**Polar metabolites in serum of male CD2F1 mice bearing non-cachectic colon tumors under restricted feeding (HILIC positive mode)**

Male CD2F1 mice were implanted with a colon carcinoma line that grows without causing cachexia. From day 6 they were fed the same reduced amount of food eaten by mice bearing the cachexia-inducing C26 tumor. Serum was taken on day 12 and profiled by targeted HILIC LC-MS in positive ion mode, which captures amino acids, carnitines, choline metabolites and nucleosides.

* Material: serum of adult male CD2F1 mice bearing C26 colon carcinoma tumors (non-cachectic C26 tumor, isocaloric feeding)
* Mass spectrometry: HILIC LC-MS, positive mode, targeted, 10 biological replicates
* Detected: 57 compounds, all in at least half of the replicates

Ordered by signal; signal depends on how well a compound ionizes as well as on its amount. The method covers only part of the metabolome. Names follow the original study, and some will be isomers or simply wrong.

CAR 2:0; Creatine; Choline; Betaine; Glutamine; Carnitine; Proline; Sarcosine; Arginine.
Creatinine; Glycerophosphocholine; CAR 16:0; Histamine; 3-Methylhistidine; ADMA; Methionine; Lysine; Methylnicotinamide.
Trimethyllysine; Histidine; Phosphocreatine; Nicotinamide; Pipecolic acid; 2-Aminobutyric acid or Dimethylglycine; Anserine; Serotonin; Adenosine.
AMP; 5-Aminolevulinic acid; Ornithine; Cystine; Homoserine; Cytidine; Carnosine; Glutathione disulfide; NAD+.
Glutathione; GABA; Homoarginine; S-Adenosylhomocysteine; Hypotaurine; Biotin; Homocitrulline; N-Acetyllysine; Imidazoleacetic acid.
Guanine; CAR 5:0;O2; Aminoadipic acid; ADP-ribose: detected in 9 of 10; Kynurenine; Ophthalmic acid; Riboflavin; gamma-Glutamylalanine; Glucosamine.
CDP-choline; S-Adenosylmethionine; Guanidinosuccinic acid.

Acetylcarnitine, creatine, choline and betaine head the list, and free carnitine and glutamine are also prominent. These are abundant, readily ionized polar compounds in circulation.